**Os06g0486800, Formate dehydrogenase 1, mitochondrial, Oryza sativa**

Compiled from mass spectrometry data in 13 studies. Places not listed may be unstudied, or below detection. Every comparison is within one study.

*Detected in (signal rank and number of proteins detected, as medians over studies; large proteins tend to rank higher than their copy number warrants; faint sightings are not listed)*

- seedling: no. 120 of 4200 (1 study)
- seed: no. 220 of 6000 (1 study)
- leaf: no. 340 of 4500 (8 studies, middle half 260 to 450)
- shoot (Oryza sativa with Rhizoctonia solani): no. 410 of 4300 (1 study)
- shoot: no. 460 of 4300 (1 study)
- leaf (Oryza sativa with Magnaporthe oryzae): no. 350 of 2300 (1 study)
- leaf (Oryza sativa with Schizotetranychus oryzae): no. 180 of 510 (1 study)
- anther: no. 980 of 1600 (1 study)
- cultured cells: no. 1200 of 1900 (1 study)

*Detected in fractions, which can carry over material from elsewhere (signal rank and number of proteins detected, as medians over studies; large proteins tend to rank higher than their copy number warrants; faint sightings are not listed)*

- mature grain, starch granules: no. 180 of 1200 (1 study)

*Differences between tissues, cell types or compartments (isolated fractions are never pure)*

- Oryza sativa | seed vs leaf | 2.2× higher (n=3)